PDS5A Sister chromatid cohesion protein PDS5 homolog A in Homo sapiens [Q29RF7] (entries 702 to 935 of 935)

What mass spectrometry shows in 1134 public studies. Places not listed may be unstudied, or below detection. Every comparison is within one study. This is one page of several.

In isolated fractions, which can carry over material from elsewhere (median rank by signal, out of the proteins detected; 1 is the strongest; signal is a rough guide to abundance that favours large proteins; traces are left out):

- TOM-1 cells, cell surface  rank 660 of 2300 (1 study)
- RPMI 8226 cells, cell surface  rank 810 of 3400 (1 study)
- HCT116 cells, membranes  rank 680 of 2400 (1 study)
- HBEC34-KT cells, culture medium  rank 1000 of 5000 (1 study)
- EBV B lymphoblastoid cells, cell surface  rank 760 of 2700 (1 study)
- HEK293 cells, Sarkosyl-soluble fraction  rank 850 of 3300 (1 study)
- glioblastoma cells, mitochondria-associated membranes  rank 1300 of 7500 (1 study)
- U2OS cells, microtubule-enriched residue  rank 840 of 2800 (1 study)
- HEK293T cells, microsomes  rank 1300 of 6400 (1 study)
- pancreatic cancer cell lines, cell surface  rank 980 of 3600 (1 study)
- HEK293T cells, REEP5-positive ER membrane vesicles  rank 1000 of 3700 (1 study)
- PC-3 cells, membranes  rank 1200 of 4600 (1 study)
- metastatic melanoma tissue, extracellular vesicles  rank 1400 of 6000 (1 study)
- kidney organoids, cellular fraction  rank 1200 of 4100 (1 study)
- fibroblasts, organelles  rank 1700 of 6700 (1 study)

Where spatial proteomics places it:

- nucleus  U2OS cells, NCI-H1975 cells, NCI-H2009 cells, NCI-H727 cells, Flp-In 293 cells, liver, HEK293 cells, SGBS adipocytes, SGBS preadipocytes, iNeurons, CFBE41o- cells

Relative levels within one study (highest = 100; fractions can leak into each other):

- CAL-51 cells 100, MCF7 cells 72, HCC38 cells 68, SUM149PT cells 63, down to BT-20 cells 50
- HCC1599 cells 100, MDA-MB-453 cells 72, MDA-MB-231 cells 69, HCC2157 cells 67, down to HCC1937 cells 51
- Kupffer cells 100, liver sinusoidal endothelial cells 68, hepatic stellate cells 31, hepatocytes 23
- embryoid bodies 100, induced pluripotent stem cells 88, foreskin fibroblasts 56
- KOPN-8 cells cell surface 100, BV-173 cells cell surface 76, BEL-1 cells cell surface 76, RS4;11 cells cell surface 69, down to EBV B lymphoblastoid cells cell surface 40
- NB4 cells 100, EOL-1 cells 99, U-937 cells 79, Mono-Mac-6 cells 74, down to KG-1 cells 31
- SK-MEL-1 cells 100, RPMI-7951 cells 51, A375 cells 48, SH-4 cells 39, down to G-361 cells 26
- embryonic stem cells 100, 2102Ep cells 74, foreskin fibroblasts 8
- induced pluripotent stem cells 100, HUVEC 29, iPSC-derived endothelial cells 24
- Hep3B cells 100, HLF cells 87, HLE cells 80, PH5CH hepatocytes 73, down to SNU-387 cells 36
- Panc 10.05 cells 100, MIA PaCa-2 cells 66, PANC-1 cells 61, AsPC-1 cells 47, down to SW1990 cells 36
- Jurkat cells 100, HEK293 cells 90, GAMG cells 67, K562 cells 65, down to LNCaP cells 25
- Hep3B cells 100, HLF cells 87, PH5CH-LTm cells 84, HLE cells 80, down to SNU-387 cells 36
- GIN8 cells 100, GIN31 cells 78, GIN28 cells 70, astrocytes 39
- ES-2 cells 100, IGROV1 cells 68, A2780 cells 68, CaOV3 cells 63, down to KURAMOCHI cells 31
- fractions of neural stem cells: nucleus 100, whole 39, cytosol 29
- fractions of HEK293T cells: whole 100, SEC61b-positive ER membrane vesicles 71, microsomes 54
- fractions of MDA-MB-231 cells: small extracellular vesicles 100, blebbisomes 67, motile vesicles 48, large extracellular vesicles 41

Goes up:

- triple-negative breast tumor vs matched adjacent non-tumor tissue — surgically resected breast tissue from patients with triple-negative breast cancer — 1.6× (n=9)
- active eosinophilic esophagitis vs controls without active disease — esophageal biopsies from people — 1.6× (n=15)
- heat shock vs control — crude chromatin fraction of human HEK293 cells — 2.2× (n=3)
- heat shock followed by recovery vs control — crude chromatin fraction of human HEK293 cells — 2× (n=3)
- HCMV infection (48 h) vs mock, in wild-type cells — human HFF-1 foreskin fibroblasts — 1.6× (n=4)
- iPSC 201B7 vs parental dermal fibroblasts — human induced pluripotent stem cells 201B7 vs human dermal fibroblasts HDF1388 in culture — 2.5× (n=3)
- aneurysm tissue without thrombus vs control aorta — infrarenal abdominal aorta tissue from human adults — 4× (n=5)
- HSV-1 (MOI 1, 5 days) vs mock infection — human iPSC-derived (KOLF2.1J) neurons differentiated for 21 days — 1.5× (n=3)
- day 7 of differentiation vs day 0 iPSCs — human Ff-I01 iPSCs differentiated into hepatocyte-like cells in 2D culture — 1.5× (n=3)
- day 9 of differentiation vs day 0 iPSCs — human Ff-I01 iPSCs differentiated into hepatocyte-like cells in 2D culture — 1.4× (n=3)
- day 11 of differentiation vs day 0 iPSCs — human Ff-I01 iPSCs differentiated into hepatocyte-like cells in 2D culture — 1.3× (n=3)
- chronic BRAF-inhibitor resistant vs parental, both DMSO-treated — human K029A melanoma cells — 1.4× (n=3)
- hepatocellular carcinoma tumor vs adjacent non-tumor tissue — liver tissue from patients with hepatocellular carcinoma — 3.4× (n=124)
- large cell neuroendocrine carcinoma vs adenocarcinoma — early-stage non-small cell lung cancer tumours — 1.4× (n=10)
- MDA-MB-231 triple-negative breast cancer cells vs non-tumorigenic MCF-10A cells — human MDA-MB-231 breast cancer cells vs human MCF-10A breast epithelial cells — 1.7× (n=9)
- day 21 neural stem cells vs day 0 iPSCs — 3D neural stem cell spheroids derived from human SBAD2 iPSCs by neural induction vs human SBAD2 induced pluripotent stem cells — 1.5× (n=5)
- pancreatoblastoma vs normal — formalin-fixed paraffin-embedded pancreas tissue from people — 2.8× (n=9)
- periprosthetic joint infection vs non-infectious arthroplasty failure — sonicate fluid from arthroplasty components removed at revision surgery from people — 1.6× (n=24)
- TNF plus cycloheximide (24 h) vs before treatment — culture supernatant of human THP-1 cells — 1.8× (n=4)

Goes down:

- 6 Gy irradiation (48 h) vs untreated, in PBRM1 knockout cells — human 1BR3-hTERT immortalized fibroblasts — 1.5× (n=2)
- 6-thioguanine vs untreated, in parental cells — human A375 melanoma cells — quantified only in parental untreated (n=3, technical repeats)
- bleomycin (60 ug/mL, 72 h) vs DMSO control — human A549 lung adenocarcinoma cells — 1.8× (n=5)
- cisplatin vs dimethylformamide vehicle — human A549 lung carcinoma cells — 1.6× (n=5)
- tubercidin vs DMSO, SARS-CoV infected — human A549-ACE2 cells — 1.8× (n=4)
- tubercidin vs DMSO, SARS-CoV-2 infected — human A549-ACE2 cells — 1.7× (n=4)
- EBV infection (7 days) vs uninfected — primary B cells isolated from human peripheral blood and cultured — 1.3× (n=3)
- EBV infection (14 days) vs uninfected — primary B cells isolated from human peripheral blood and cultured — 1.5× (n=3)
- EBV infection (28 days) vs uninfected — primary B cells isolated from human peripheral blood and cultured — 1.6× (n=3)
- day 120 vs day 0 of differentiation — human cerebral organoids derived from stem cells — 1.3× (n=4)
- KIF3A knockdown vs control siRNA — human CHLA-266 atypical teratoid/rhabdoid tumor cells — 1.7× (n=4)
- cortical organoids (IDMA medium) vs undifferentiated iPSCs — 10-week cortical organoids differentiated from human induced pluripotent stem cells vs human induced pluripotent stem cells (UCLiOO017-A-1 line) — 2.3× (n=3)
- cortical organoids (BrainPhys medium) vs undifferentiated iPSCs — 10-week cortical organoids differentiated from human induced pluripotent stem cells vs human induced pluripotent stem cells (UCLiOO017-A-1 line) — 3.3× (n=3)
- 120 days of differentiation vs undifferentiated stem cells — human neocortex-derived neuroepithelial stem cell cultures — 2.3× (n=2)
- menadione vs untreated — human DU145 prostate cancer cells — 2.2× (n=4)
- doxycycline-induced EWSR1-ERG knockdown vs untreated — human EW-3 Ewing sarcoma cells with doxycycline-inducible EWSR1-ERG shRNA — 1.6× (n=3)
- CSC-enriched spheroids in serum-free 3D culture vs adherent parental cells in serum-containing medium — human HCT116 colorectal cancer cells — 1.8× (n=3)
- cysteine-free medium vs complete medium (24 h) — human HEK293T cells — 1.6× (n=4)
- MG132 vs DMSO in complete medium — human HEK293T cells — 1.5× (n=4)
- MG132 vs DMSO in cysteine-free medium — human HEK293T cells — 1.7× (n=4)
- LYSET knockout vs wild type — lysosomes purified from human HEK293T cells — 2.1× (n=3)
- day 12 of hepatogenic differentiation vs day 0 undifferentiated — human induced pluripotent stem cells undergoing hepatogenic differentiation — 2.3× (n=4)
- day 20 of HC3X differentiation vs day 0 undifferentiated — human induced pluripotent stem cells undergoing hepatogenic differentiation — 3.6× (n=4)
- HNF4A DNA-binding domain deletion vs wild type, at day 16 — immature hepatocytes (day 16 of differentiation) derived from human embryonic stem cells — 1.9× (n=4)
- HK83 Δtle5 Δglh vs wild-type HK83, both with A. actinomycetemcomitans JP2 — immortalized human gingival keratinocyte HGEK-16 cells — 2.4× (n=6)
- miR-940 overexpression vs control pre-miR transfection — human HT-1080 fibrosarcoma cells — 3.5× (n=4)
- ionizing radiation-induced senescence vs proliferating cells — human hTERT RPE-1 retinal pigment epithelial cells — 3.8× (n=4)
- replicative senescent vs proliferative — NP-40-insoluble fraction of human IMR90 lung fibroblasts — 1.6× (n=4)
- replicative senescent vs proliferative, both ATP-supplemented — NP-40-insoluble fraction of human IMR90 lung fibroblasts — 1.6× (n=4)
- Inflachromene (5 days) vs untreated — proliferative early-passage human IMR90 lung fibroblasts — 2.2× (n=3)
- serum starvation (0.01% FBS, 1 day) vs complete medium — proliferative early-passage human IMR90 lung fibroblasts — 1.9× (n=3)
- Ngn2-induced neurons (18 days) vs hiPSCs — human hiPSC-derived Ngn2-induced neurons vs human hiPSCs — 1.7× (n=2)
- 9 days of differentiation vs undifferentiated iPSCs — human iPSC-derived NGN2-induced glial-free excitatory neurons (igNeurons) differentiated from iPSCs — 4.3× (n=3)
- day 40 neurons vs undifferentiated iPSCs — human iPSC-derived NGN2-induced glial-free excitatory neurons (igNeurons) differentiated from iPSCs — 12× (n=3)
- day 7 of neuronal induction vs undifferentiated iPSCs — human iPSC-derived cells carrying doxycycline-inducible NGN2, cultured feeder-free — 1.7× (n=3)
- day 14 of neuronal induction vs undifferentiated iPSCs — human iPSC-derived cells carrying doxycycline-inducible NGN2, cultured feeder-free — 1.5× (n=3)
- day 60 vs day 5 of maturation, wild type — human iPSC-derived cardiomyocytes — 2.3× (n=3)
- day 60 vs day 5 of maturation, cTnC D65A mutant — human iPSC-derived cardiomyocytes — 3.4× (n=3)
- iPSC-derived endothelial cells (day 21) vs undifferentiated iPSCs — human iPSC-derived endothelial cells vs human induced pluripotent stem cells — 4× (n=3)
- day 17 of differentiation vs day 0 — human induced pluripotent stem cells differentiated into keratinocytes in culture — 1.7× (n=5)
- day 10 of neuronal differentiation vs undifferentiated iPSCs — human KOLF2.1J iPSCs differentiated into neurons in culture — 1.7× (n=5)
- day 14 of neuronal differentiation vs undifferentiated iPSCs — human KOLF2.1J iPSCs differentiated into neurons in culture — 1.9× (n=5)
- day 21 of neuronal differentiation vs undifferentiated iPSCs — human KOLF2.1J iPSCs differentiated into neurons in culture — 2.1× (n=5)
- day 28 of neuronal differentiation vs undifferentiated iPSCs — human KOLF2.1J iPSCs differentiated into neurons in culture — 2.4× (n=5)
- day 5 vs day 3 of doxycycline-induced NGN3 differentiation — human NGN3-inducible iPSC-derived neurons (NGN3m line) differentiated in culture — 1.5× (n=3)
- day 17 of differentiation vs day 0 iPSCs — human Ff-I01 iPSCs differentiated into hepatocyte-like cells in 2D culture — 1.5× (n=2)
- day 21 of differentiation vs day 0 iPSCs — human Ff-I01 iPSCs differentiated into hepatocyte-like cells in 2D culture — 1.5× (n=3)
- C646 (20 µM) vs DMSO — human Jurkat T cells — 5.2× (n=3)
- heat shock (0 h recovery) vs mock shock — NP-40-soluble proteins of human K562 cells — 2.1× (n=3)
- heat shock (1 h recovery) vs mock shock — NP-40-soluble proteins of human K562 cells — 1.9× (n=3)
- heat shock (2 h recovery) vs mock shock — NP-40-soluble proteins of human K562 cells — 1.9× (n=3)
- heat shock (3 h recovery) vs mock shock — NP-40-soluble proteins of human K562 cells — 1.9× (n=3)
- ATP6V1E1 knockdown vs non-targeting control — lysosomes isolated by Lyso-IP from human K562 CRISPRi cells (total lysosomal extract) — 1.8× (n=3)
- differentiation day 3 (72 h) vs proliferating myoblasts (day -1) — immortalized human KM155C25 skeletal muscle satellite cells — 1.3× (n=3)
- differentiation day 4 (96 h) vs proliferating myoblasts (day -1) — immortalized human KM155C25 skeletal muscle satellite cells — 1.4× (n=3)
- 10 nM R1881 vs ethanol vehicle — human LNCaP cells grown in charcoal-stripped serum medium — 2× (n=3)
- day 15 of differentiation vs day 0, wild type — human LUHMES cells differentiated towards neurons in culture — 2.1× (n=3)
- palbociclib (7 days) vs DMSO, in serum-containing medium — human MDA-MB-231 breast cancer cells — 2.1× (n=2)
- palbociclib (7 days) vs DMSO, serum-free medium for the last 24 h — human MDA-MB-231 breast cancer cells — 2.1× (n=3)
- PMA vs untreated — human MO3.13 oligodendroglial cell line — 1.5× (n=3)
- IGF1 supplementation vs none, day 10 of differentiation — primary human myotubes differentiated in culture from skeletal muscle myoblasts in serum-free medium — 3.2× (n=4)
- day 10 vs day 1 of differentiation, with IGF1 — primary human myotubes differentiated in culture from skeletal muscle myoblasts in serum-free medium — 2.7× (n=4)
- day 59 duct-like organoids vs day 13 pancreatic progenitors — pancreatic cells differentiated in vitro from human embryonic stem cell line HUES8 — 1.4× (n=3)
- PC3 prostate cancer cells vs benign RWPE-1 cells, both in MEM — human PC3 prostate cancer cells vs human RWPE-1 benign prostate epithelial cells — 1.9× (n=3)
- day 8 vs day 0 of neuronal induction, 2D culture — human ReNcell neural stem cells differentiated into neurons — 1.6× (n=2)
- day 18 vs day 0 of neuronal induction, 2D culture — human ReNcell neural stem cells differentiated into neurons — 1.8× (n=2)
- palbociclib 6 days vs 2 days — human RPE1 cells arrested in G1 with palbociclib — 1.4× (n=3)
- palbociclib alone (enlarged) vs palbociclib plus Torin1 for 6 days — human RPE1 cells arrested in G1 with palbociclib — 1.3× (n=3)
- retinoic acid (7 days) vs vehicle — human SH-SY5Y neuroblastoma cells — 2× (n=3)
- differentiated vs undifferentiated, wild type — human SH-SY5Y neuroblastoma cells — 1.5× (n=3)
- FT671 vs DMSO, undifferentiated — human SH-SY5Y neuroblastoma cells — 1.7× (n=3)
- differentiation for 10 days vs undifferentiated, wild type — human SH-SY5Y neuroblastoma cells — 2.3× (n=3)
- PMA-differentiated M0 macrophages vs undifferentiated THP-1 monocytes — PMA-differentiated human THP-1 macrophages vs human THP-1 cells — 1.7× (n=3)
- etoposide-resistant WERI-ETOR vs parental WERI-RB1 — human WERI-RB1 retinoblastoma cells — 1.9× (n=5)
- aging vs control — human WI-38 fibroblast cells — 2.5×

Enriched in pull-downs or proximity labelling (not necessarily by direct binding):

- ARNTL pull-down vs IgG, enzalutamide-resistant 42D cells — RIME pull-downs from human 42D enzalutamide-resistant prostate cancer cells — 5.2× (n=4)
- BRD9-TurboID vs mCherry-TurboID control — streptavidin pull-downs of biotinylated proteins from human A549 cells expressing BRD9-TurboID vs streptavidin pull-downs of biotinylated proteins from human A549 cells expressing mCherry-TurboID — 3.7× (n=3)
- 10 µM EdU vs no EdU — EdU-labelled chromatin pull-downs from human cultured cells — quantified only in 10 µM EdU (n=3)
- 45S rRNA FISH+ labeling vs control — streptavidin pull-downs of biotinylated proteins from fixed human cultured cells — 2.4× (n=3)
- SRBD1-HA pull-down vs parental cells without HA tag — anti-HA pull-downs from formaldehyde-crosslinked human HAP1 cells — 2.1× (n=4)
- wild-type Sec61b pull-down vs control pull-down — Sec61b pull-downs from human HEK293 cells — 5.3× (n=2)
- wild-type Sec61b pull-down with ER stress-inducing drug vs control pull-down — Sec61b pull-downs from human HEK293 cells — 5.3× (n=2)
- wild-type iRhom2-3xHA pull-down vs GFP control — anti-HA immunoprecipitates from human HEK293 cells stably expressing GFP or HA-tagged mouse iRhom2 — quantified only in wild-type iRhom2 (n=3)
- full-length RNPS1-TurboID vs NLS-TurboID control — streptavidin pull-downs of biotinylated proteins from human HEK293 Flp-In T-REx cells expressing FLAG-TurboID constructs — quantified only in RNPS1 full-length (n=4)
- BioID2-RPA3 pull-down vs parental cells without bait, untreated — streptavidin pull-downs of biotinylated proteins from human HEK293 Flp-In T-REx cells — quantified only in RPA3 untreated (n=3)
- alkyne probe ABP816 pull-down vs DMSO — streptavidin pull-downs of probe-labelled HEK293 cell lysate — quantified only in Probe ABP816 (n=3)
- eGFP-FAN1 pull-down vs parental cells without GFP-FAN1 — GFP-Trap pull-downs from nuclear-enriched extracts of human HEK293 Flp-In T-REx cells — 3.4× (n=4)
- BmTyr with Cu labeling vs untransfected — human HEK293T cells, nucleus proximity-labeling samples — 4.5× (n=3)
- ZBTB11-GFP pull-down vs GFP alone — anti-GFP chromatin pull-downs from human HEK293T cells with doxycycline-induced GFP-tagged protein — quantified only in ZBTB11-GFP (n=2)
- ZBTB7A-GFP pull-down vs GFP alone — anti-GFP chromatin pull-downs from human HEK293T cells with doxycycline-induced GFP-tagged protein — quantified only in ZBTB7A-GFP (n=2)
- FAM134C homodimer pull-down vs Venus fragments alone — anti-GFP pull-downs from human HEK293T cells transiently expressing split-Venus fragments — quantified only in FAM134C homodimer (n=3)
- 3xFLAG-DIDO1 pull-down vs empty vector — anti-FLAG pull-downs from human HEK293T cells transiently transfected with 3xFLAG constructs — quantified only in DIDO1 (n=3)
- 3xFLAG-DIDO2 pull-down vs empty vector — anti-FLAG pull-downs from human HEK293T cells transiently transfected with 3xFLAG constructs — quantified only in DIDO2 (n=3)
- 3xFLAG-DIDO3 ΔN pull-down vs empty vector — anti-FLAG pull-downs from human HEK293T cells transiently transfected with 3xFLAG constructs — quantified only in DIDO3 ΔN (n=3)
- MAFG miniTurbo pull-down (DMSO) vs NLS-miniTurbo control — streptavidin pull-downs of biotinylated proteins from human HEK293T cells expressing miniTurbo fusions — 17× (n=2)
- FLAG-STREP-Elongin-C/MYC-Elongin-B pull-down vs FLAG-STREP empty vector pull-down — anti-FLAG/STREP affinity purifications from human HEK293T cells — quantified only in Elongin-C bait (n=3)
- MYB ChIP vs IgG ChIP, both DMSO-treated — ChIP pull-downs of crosslinked chromatin from human Jurkat cells — 3.8× (n=4)
- MYB ChIP vs IgG ChIP, both dTAG-treated — ChIP pull-downs of crosslinked chromatin from human Jurkat cells — 3.4× (n=4)
- ARNTL pull-down vs IgG, cells in FBS — RIME pull-downs from human LNCaP prostate cancer cells — 4.8× (n=4)
- ARNTL pull-down vs IgG, cells treated with enzalutamide for 48 h — RIME pull-downs from human LNCaP prostate cancer cells — 3.1× (n=4)
- Flag-UBL3 pull-down vs Flag empty vector — anti-FLAG pull-downs from human MDA-MB-231 cells — 6.7× (n=3)
- Flag-UBL3 pull-down vs Flag-UBL3 C113/114A mutant pull-down — anti-FLAG pull-downs from human MDA-MB-231 cells — 5.5× (n=3)
- anti-BAF155 pull-down vs rabbit IgG control — co-immunoprecipitations from nuclear fractions of human NCI-H660 cells — quantified only in BAF155 H660 (n=3)
- EZH2 ProtA-TurboID vs IgG control, after DMSO — human NCI-H69 small cell lung cancer cells — 2.2× (n=3)
- surface biotinylation pull-down vs non-biotinylated control — KMT2A-rearranged B-cell precursor acute lymphoblastic leukemia patient-derived xenograft cells isolated from spleens of NSG mice — 4.6× (n=11)
- TurboID-PML wild type vs TurboID alone — streptavidin pull-downs from human U2OS cell lines stably expressing TurboID constructs — quantified only in PML WT (n=3)
- YFP-PML pull-down vs wild-type control pull-down, both untreated — anti-GFP nanobody pull-downs from nuclear extracts of human U2OS cells — 2.3× (n=4)
- YFP-PML pull-down vs wild-type control pull-down, both treated with 1 uM arsenic for 2 h — anti-GFP nanobody pull-downs from nuclear extracts of human U2OS cells — 2.7× (n=4)
- GFP-FAM134B pull-down vs GFP alone — anti-GFP pull-downs from human U2OS cells — 2.3× (n=3)
- TRF2 ChIP vs IgG ChIP — anti-telomere-factor ChIP pull-downs of crosslinked chromatin from human U2OS cells — 4.9× (n=4)
- TRF2 ChIP vs IgG ChIP — anti-TRF2 ChIP from crosslinked human U2OS cells vs anti-IgG ChIP from crosslinked human U2OS cells — 4.2× (n=4)
- TurboID-TAp53β pull-down vs TurboID alone — streptavidin pull-downs from human U2OS Flp-In T-REx cells expressing TurboID fusions, induced with tetracycline for 24 h — 3.9× (n=3)
- TurboID-Δ40p53α pull-down vs TurboID alone — streptavidin pull-downs from human U2OS Flp-In T-REx cells expressing TurboID fusions, induced with tetracycline for 24 h — 5× (n=3)
- surface-biotinylated capture vs control capture, normoxia — streptavidin pull-downs from human U87MG glioma cells — 6.4× (n=3)
- endocytosed biotinylated capture vs control capture, normoxia — streptavidin pull-downs from human U87MG glioma cells — 2.6× (n=3)
- H3K9me3-targeted ProtA-Turbo vs IgG-targeted control — streptavidin pull-downs after antibody-targeted ProtA-Turbo biotinylation in human U937 cells — 5.3× (n=3)
- SUMO2/3 pull-down vs IgG control pull-down, vehicle-treated — RIME chromatin pull-downs from human VCaP cells — 35× (n=3)
- AR pull-down vs normal rabbit serum control pull-down, both with DHT for 2 h — RIME chromatin pull-downs from human VCaP cells — quantified only in AR DMSO DHT (n=3)

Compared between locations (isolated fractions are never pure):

- embryonal carcinoma cells vs foreskin fibroblasts — Homo sapiens — 9.2× higher (n=3)
- primary adipocytes vs stromal vascular fraction — Homo sapiens — 2.8× lower (n=7)
- cancer-associated fibroblasts vs cancer cell lines — Homo sapiens — 1.9× lower (n=3)
- nucleus vs cytosol, resting cells — Homo sapiens CD4+ T cells — 4.4× higher (n=3)
- DCX-YFP high vs DCX-YFP negative cells, time point 1 — FACS-sorted cells from human cerebral organoids carrying a DCX-YFP reporter — 5.5× lower (n=3)
- nucleus vs cytoplasm in mock-infected cells — Homo sapiens cultured cells — 3.6× higher (n=4)
- embryonic stem cells vs foreskin fibroblasts — Homo sapiens — 12× higher (n=3)
- fibroblasts vs iPSCs — Homo sapiens — 1.5× lower (n=3)
- nuclear fraction vs cytoplasmic fraction — Homo sapiens HEK293F cells — 7.6× higher (n=4)
- microsomes vs cell lysate — human HEK293T cells expressing cleavable epitope-tagged SEC61b — 1.9× lower (n=3)
- HUVECs vs iPSCs — Homo sapiens — 3.1× lower (n=3)
- neurites vs somata, wild-type ZNF804A — Homo sapiens iPSC-derived cortical neurons — 1.6× lower (n=5)
- KURAMOCHI vs NIHOVCAR3 cells — Homo sapiens — 1.8× lower (n=6)
- KURAMOCHI vs CAOV3 cells — Homo sapiens — 2.1× lower (n=6)
- CD44-negative GLAST-negative oligodendrocyte-like cells vs CD44-positive GLAST-positive astrocyte-like cells — sorted cells of the IDH1-mutant astrocytoma-derived line LGG275 after growth factor withdrawal — 2× higher (n=3)
- liver sinusoidal endothelial cells vs hepatocytes — Homo sapiens — 2.7× higher (n=3)
- low-density vs normal-density neutrophils, both from G-CSF-treated donors — Homo sapiens — 2.1× higher (n=6)
- MoVes vs small EVs — extracellular vesicles from human MDA-MB-231 breast cancer cells — 1.9× lower (n=3)
- nucleus vs whole cell input — human neural stem cells — 2.5× higher (n=4)
- nucleus vs cytosol — human neural stem cells — 3.2× higher (n=4)
- hSYN1::dTomato+ neurons vs SOX2::EGFP+ progenitors at day 60 — Homo sapiens — 1.4× lower (n=3)
- hSYN1::dTomato+ neurons vs SOX2::EGFP+ progenitors at day 90 — Homo sapiens — 1.3× lower (n=3)
- PC3 vs 22RV1 cells, both vehicle controls in full medium — Homo sapiens — 1.6× lower (n=2)
- SCC-25 cells vs HSC-6 cells — Homo sapiens — 1.6× lower (n=3)
- small membrane-bound remnants vs cell lysate — human SW620 colorectal cancer cells — quantified only in SW620 lysate (n=3)
- whole adipose tissue vs stromal vascular fraction — Homo sapiens — 2.1× lower (n=7)

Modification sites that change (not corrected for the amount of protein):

- S1097 phosphorylation (Q29RF7): 30 min anti-IgM stimulation vs unstimulated, both with DMSO solvent — human BL-2 Burkitt lymphoma cells — 2.3× higher (n=2)
- S1186 phosphorylation (Q29RF7): 30 min anti-IgM stimulation vs unstimulated, both with DMSO solvent — human BL-2 Burkitt lymphoma cells — 1.8× higher (n=2)
- S1186 phosphorylation (Q29RF7): SCF (8 min) vs untreated — human skin-derived mast cells cultured from skin — quantified only in SCF 8 min (n=3)
- S1186 phosphorylation (Q29RF7): SCF (30 min) vs untreated — human skin-derived mast cells cultured from skin — quantified only in SCF 30 min (n=3)
- S1186 phosphorylation (Q29RF7): SCF (8 min) vs untreated — human skin-derived mast cells cultured from foreskin tissue — quantified only in SCF 8 min (n=3)
- S1186 phosphorylation (Q29RF7): SCF (30 min) vs untreated — human skin-derived mast cells cultured from foreskin tissue — quantified only in SCF 30 min (n=3)
- S1187 phosphorylation (Q29RF7): 10% serum (10 min) vs untreated — human BT-474 cells — 4.2× higher (n=4)
- S1195 phosphorylation (Q29RF7): CT45 siRNA vs control siRNA, carboplatin — human 59M ovarian cancer cells — 2.4× lower (n=4)
- S1195 phosphorylation (Q29RF7): FGF4 (1 h) vs untreated — human MCF-7 breast cancer cells — 2.8× higher (n=3)
- S1195 phosphorylation (Q29RF7): cisplatin for 24 h vs untreated, V5-CT45 cells — human OVCAR5 ovarian cancer cells — 2.2× higher (n=4)
- S1206 phosphorylation (Q29RF7): vvDD-IL2 vaccinia virus infection vs mock — human PANC-1 pancreatic carcinoma cells — 2.5× lower (n=4)
- S1276 phosphorylation (Q29RF7): 30 min anti-IgM stimulation vs unstimulated, both with DMSO solvent — human BL-2 Burkitt lymphoma cells — 1.9× higher (n=2)
- S1305 phosphorylation (Q29RF7): monkeypox virus infection (24 h) vs mock — human foreskin fibroblast HFF-1 cells — 2.6× lower (n=5)
- S1305 phosphorylation (Q29RF7): calcium ionophore-derived EVs (30 min) vs PBS — human HMEC-1 microvascular endothelial cells — 1.6× higher (n=3)
- S1305 phosphorylation (Q29RF7): DYRK1B-SFB overexpression (doxycycline, 36 h) vs DYRK1B control line — human RPE1 epithelial cells — 3.5× lower (n=2)
- S1305 phosphorylation (Q29RF7): DYRK1A(WT)-SFB overexpression vs parental — human RPE-1 retinal pigment epithelial cells — 2.4× lower (n=4)
- S1305 phosphorylation (Q29RF7): kinase-dead DYRK1A(K188R)-SFB vs wild-type DYRK1A-SFB overexpression — human RPE-1 retinal pigment epithelial cells — 2× higher (n=4)
- S1305 phosphorylation (Q29RF7): SCF (30 min) vs untreated — human skin-derived mast cells cultured from skin — 1.5× lower (n=3)
- S1305 phosphorylation (Q29RF7): SCF (30 min) vs untreated — human skin-derived mast cells cultured from foreskin tissue — 1.5× lower (n=3)
- T1208 phosphorylation (Q29RF7): hypoxia and glucose deprivation vs normoxia and glucose-replete — human 5637 bladder cancer cells — 2.7× lower (n=3)
- T1208 phosphorylation (Q29RF7): 30 min anti-IgM stimulation vs unstimulated, both with DMSO solvent — human BL-2 Burkitt lymphoma cells — 1.7× lower (n=2)
- T1208 phosphorylation (Q29RF7): MRTX1257 (24 h) vs DMSO — human NCI-H358 lung cancer cells — 1.9× lower (n=4)
- T1208 phosphorylation (Q29RF7): MRTX1257 (24 h) vs DMSO — human MIA PaCa-2 pancreatic cancer cells — 2.5× lower (n=4)
- T1208 phosphorylation (Q29RF7): vvDD-IL2 vaccinia virus infection vs mock — human PANC-1 pancreatic carcinoma cells — 2.9× lower (n=4)
- T1208 phosphorylation (Q29RF7): copanlisib (24 h) vs vehicle control (24 h) — human pancreatic ductal adenocarcinoma cells — 2.3× lower (n=3)
- T1208 phosphorylation (Q29RF7): copanlisib plus subasumstat (24 h) vs vehicle control (24 h) — human pancreatic ductal adenocarcinoma cells — 2.4× lower (n=3)
- T1208 phosphorylation (Q29RF7): USP7 inhibitor (2 h) vs untreated — human retinal pigment epithelial cells — 1.6× higher (n=3)
- T1208 phosphorylation (Q29RF7): USP7 inhibitor (4 h) vs untreated — human retinal pigment epithelial cells — 1.8× higher (n=2)
- T1208 phosphorylation (Q29RF7): okadaic acid vs untreated — human retinal pigment epithelial cells — 2.1× higher (n=3)
- T1208 phosphorylation (Q29RF7): DYRK1A(WT)-SFB overexpression vs parental — human RPE-1 retinal pigment epithelial cells — 2.5× lower (n=4)
- T1208 phosphorylation (Q29RF7): kinase-dead DYRK1A(K188R)-SFB vs wild-type DYRK1A-SFB overexpression — human RPE-1 retinal pigment epithelial cells — 2.5× higher (n=4)
- T1208 phosphorylation (Q29RF7): 4 days vs 0 min of differentiation — human pluripotent stem cells differentiating into cerebral organoids — 1.4× lower (n=4)
- T1208 phosphorylation (Q29RF7): 8 days vs 0 min of differentiation — human pluripotent stem cells differentiating into cerebral organoids — 1.7× lower (n=4)
- T1208 phosphorylation (Q29RF7): MRTX1257 (24 h) vs DMSO — human SW837 colorectal cancer cells — 1.8× lower (n=4)
- T1208 phosphorylation (Q29RF7): MRTX1257 (72 h) vs DMSO — human SW837 colorectal cancer cells — 1.9× lower (n=4)
- T1208 phosphorylation (Q29RF7): ionizing irradiation vs untreated, urea lysis — human U2OS osteosarcoma cells — 1.9× lower (n=3)
- T1208 phosphorylation (Q29RF7): ionizing irradiation vs untreated, RNA-Bee lysis — human U2OS osteosarcoma cells — 2× lower (n=3)